# Mus musculus Glutathione hydrolase 7 (Ggt7)

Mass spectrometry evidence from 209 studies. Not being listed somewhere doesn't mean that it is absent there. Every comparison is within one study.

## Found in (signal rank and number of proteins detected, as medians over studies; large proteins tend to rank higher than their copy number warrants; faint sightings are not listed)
• hippocampal CA pyramidal cell layer — no. 420 of 3800 (1 study)
• medial forebrain bundle — no. 320 of 1500 (1 study)
• ventral mesencephalon — no. 340 of 1500 (1 study)
• dentate gyrus granule cell layer — no. 570 of 3700 (1 study)
• Ba/F3 cells — no. 780 of 5700 (1 study)
• nucleus accumbens — no. 710 of 3400 (2 studies, 290 to 1100)
• cortico-hippocampal neurons — no. 860 of 3800 (1 study)
• Th17 cells — no. 1100 of 6000 (1 study)
• medial prefrontal cortex — no. 700 of 2400 (1 study)
• corpus callosum — no. 1100 of 5100 (2 studies, 700 to 1400)
• thalamus — no. 1100 of 5200 (2 studies, 240 to 1900)
• cortex — no. 1100 of 5400 (2 studies, 990 to 1300)
• Neuro-2a cells — no. 1200 of 5200 (4 studies, 1000 to 1700)
• spermatocytes — no. 1400 of 7000 (1 study)
• olfactory bulb — no. 1100 of 3600 (3 studies, 1100 to 1600)
• primary neurons — no. 1800 of 9200 (1 study)
• frontal cortex — no. 1400 of 5400 (2 studies, 940 to 1900)
• ventral tegmental area — no. 790 of 1700 (1 study)
• striatum — no. 1400 of 5400 (8 studies, middle half 1200 to 1700)
• midbrain — no. 1500 of 5100 (1 study)
• hippocampus — no. 1400 of 4400 (38 studies, middle half 1200 to 1800)
• cerebral cortex — no. 1600 of 5600 (12 studies, middle half 1300 to 1900)
• mixed forebrain culture — no. 1300 of 3300 (1 study)
• lymph node fibroblastic reticular cells — no. 1200 of 2800 (1 study)
• hypothalamus — no. 1600 of 5000 (6 studies, 800 to 2100)
• hippocampal neurons — no. 2000 of 7300 (2 studies, 1800 to 2100)
• brain — no. 1800 of 5400 (39 studies, middle half 1400 to 2200)
• dorsal root ganglion — no. 2200 of 7900 (3 studies, 1600 to 2500)
• brainstem — no. 1800 of 5000 (2 studies, 1700 to 1800)
• spermatogonia — no. 2100 of 7300 (1 study)
• circle of Willis — no. 1600 of 4000 (1 study)
• prefrontal cortex — no. 1900 of 5600 (4 studies, 1200 to 2800)
• retina — no. 1700 of 4500 (10 studies, middle half 1500 to 2300)
• saliva — no. 1400 of 2700 (1 study)
• round spermatids — no. 2000 of 6100 (2 studies, 1600 to 2500)
• cerebellum — no. 1600 of 3600 (11 studies, middle half 1000 to 1800)
• cultured hippocampal neurons — no. 1800 of 4400 (1 study)
• neural retina — no. 2100 of 6200 (2 studies, 2000 to 2100)
• cortical neurons — no. 1900 of 5200 (8 studies, middle half 1300 to 2800)
• MIN6 cells — no. 2100 of 5600 (2 studies, 1800 to 2300)
• cortical cultures (Mus musculus with Human alphaherpesvirus 1) — no. 1800 of 4100 (1 study)
• BV-2 cells — no. 2700 of 8100 (1 study)
• fibroblasts — no. 2700 of 7900 (1 study)
• cortical cultures — no. 2100 of 4200 (1 study)
• spinal cord — no. 1800 of 3300 (3 studies, 940 to 2300)
• B16 cells — no. 2500 of 5600 (1 study)
• pelvis — no. 2700 of 6100 (1 study)
• forebrain excitatory neurons — no. 2400 of 4700 (1 study)
• NSC-34 cells — no. 2800 of 6300 (1 study)
• forebrain — no. 2400 of 4700 (2 studies, 900 to 3900)
• cortical neurons (Mus musculus with West Nile virus) — no. 2700 of 4800 (1 study)
• embryonic fibroblasts — no. 3700 of 7600 (4 studies, 540 to 4300)
• pancreatic islets — no. 3700 of 7200 (4 studies, 3100 to 4100)
• embryo head — no. 3800 of 7400 (1 study)
• sciatic nerve — no. 3700 of 7000 (3 studies, 3600 to 4400)
• lung tumor — no. 3100 of 4400 (1 study)
• tenocytes — no. 3700 of 6200 (1 study)
• cortical astrocytes — no. 3900 of 6500 (1 study)
• skin fibroblasts — no. 3600 of 5400 (1 study)
• B16-F10 cells — no. 4400 of 7400 (1 study)
• CD8+ T cells — no. 4500 of 7700 (1 study)
• lung fibroblasts — no. 4500 of 7100 (1 study)
• liver — no. 5000 of 8900 (2 studies, 4300 to 5800)
• Th2 cells — no. 4700 of 7100 (1 study)
• testis — no. 5400 of 8400 (1 study)
• kidney — no. 6500 of 11000 (1 study)

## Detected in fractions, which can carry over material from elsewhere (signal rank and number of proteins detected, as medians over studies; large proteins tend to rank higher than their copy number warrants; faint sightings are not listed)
• brain, extracellular vesicles — no. 350 of 2900 (2 studies, 290 to 410)
• B16-F1R2 cells, extracellular vesicles — no. 280 of 1500 (1 study)
• synaptosomes — no. 460 of 3000 (1 study)
• brain, membranes — no. 560 of 3900 (3 studies, 430 to 870)
• B16-F1 cells, extracellular vesicles — no. 410 of 1500 (1 study)
• B16-F10 cells, extracellular vesicles — no. 430 of 1500 (1 study)
• retina, membranes — no. 740 of 4200 (1 study)
• forebrain, integral membranes — no. 500 of 1900 (1 study)
• cortical neuron neurites, neurites — no. 770 of 4500 (1 study)
• brain, synaptic vesicles — no. 680 of 3100 (1 study)
• cerebral cortex, synaptoneurosomes — no. 1200 of 8600 (1 study)
• hippocampus, FACS-sorted mossy fiber synaptosomes — no. 680 of 2400 (1 study)
• cerebral cortex, synaptosomes — no. 1200 of 6400 (2 studies, 1100 to 1200)
• cortical neuron soma, soma — no. 1200 of 5800 (1 study)
• hippocampus, synaptosomes — no. 1200 of 5000 (3 studies, 1000 to 1200)
• mesothelial cells, membranes — no. 1100 of 3700 (1 study)
• brain, synaptoneurosomes — no. 1200 of 4300 (1 study)
• brain and spinal cord, myelin — no. 1300 of 4400 (1 study)
• striatum, synaptosomes — no. 1800 of 7800 (1 study)
• cerebral cortex, cytosol — no. 1900 of 8200 (1 study)
• hippocampus, cytosol — no. 2000 of 7800 (1 study)

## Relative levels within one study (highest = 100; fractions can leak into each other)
• brain 100, kidney 12, liver 10
• brain 100, liver 27, kidney 20
• dorsal spinal cord 100, dorsal root ganglion 57, sciatic nerve 25

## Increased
• membrane fraction of bone marrow cells from INR leukemic mice cultured ex vivo; methyl beta-cyclodextrin (24 h) vs vehicle: 2.3-fold (n=3)
• primary CD4+ T cells from mice transduced with an empty vector; CD3/CD28 activation for 48 h vs non-stimulated, empty vector: 2-fold (n=4)
• sciatic nerve of 12-week-old female mice; spared nerve injury vs sham surgery, 7 days after: 1.6-fold (n=6)
• murine T cells; hypoxia vs normoxia, wild type: 3.1-fold (n=4)

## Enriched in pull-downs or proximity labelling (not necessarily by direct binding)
• streptavidin pull-downs from L3-L5 dorsal root ganglia of adult mice fed biotin water; Advillin-Cre TurboID vs Cre-negative control, both given biotin water: quantified only in TurboID neurons (n=8)
• anti-HA pull-downs from mouse N2a cells stably expressing HA-FLAG-tagged proteins; HA-FLAG-CCNF pull-down vs HA-FLAG-TBC1D7 pull-down: 2.5-fold (n=3)

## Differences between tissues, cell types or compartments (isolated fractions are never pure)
• Mus musculus; brain capillary fraction vs whole brain lysate: 6-fold lower (n=4)
• Mus musculus; isolated brain endothelial cells vs full brain tissue: 9.9-fold lower (n=4)
• Mus musculus; dorsal spinal cord vs dorsal root ganglia: 1.8-fold higher (n=6)
• Mus musculus; kidney vs brain: 8.7-fold lower (n=2)
• Mus musculus; kidney vs brain: 5-fold lower (n=2)
• Mus musculus; liver vs brain: 9.7-fold lower (n=2)
• Mus musculus; liver vs brain: 3.8-fold lower (n=2)

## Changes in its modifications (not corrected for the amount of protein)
• S72 phosphorylation (Q99JP7): mouse Ba/F3 pro-B cells expressing JAK2; EPO vs untreated, wild-type JAK2: 1.7-fold higher (n=4)
• S72 phosphorylation (Q99JP7): mouse Ba/F3 pro-B cells expressing JAK2; ruxolitinib and EPO vs EPO alone, wild-type JAK2: quantified only in WT EPO (n=4)
• S72 phosphorylation (Q99JP7): ULK1/ULK2 double knockout mouse embryonic fibroblasts; HBSS starvation (1 h) vs fed DMEM, in ULK1-re-expressing cells: 2.3-fold lower (n=5)